## CD46, Membrane cofactor protein in Sus scrofa

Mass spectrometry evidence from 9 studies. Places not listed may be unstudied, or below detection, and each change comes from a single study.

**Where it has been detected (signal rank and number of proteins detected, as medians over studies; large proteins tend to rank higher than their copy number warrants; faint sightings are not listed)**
  IPEC-J2 cells (Sus scrofa with Salmonella enterica); no. 410 of 2100 (1 study)
  IPEC-J2 cells; no. 450 of 2000 (1 study)
  muscle satellite cells; no. 850 of 2700 (1 study)
  pituitary gland; no. 1500 of 6400 (1 study)
  lung; no. 1800 of 6100 (1 study)
  granulosa cells; no. 1700 of 4300 (1 study)
  pancreas; no. 2900 of 6500 (2 studies, 1700 to 4100)
  lung; no. 2800 of 4600 (1 study)
  caudate nucleus; no. 3300 of 5100 (1 study)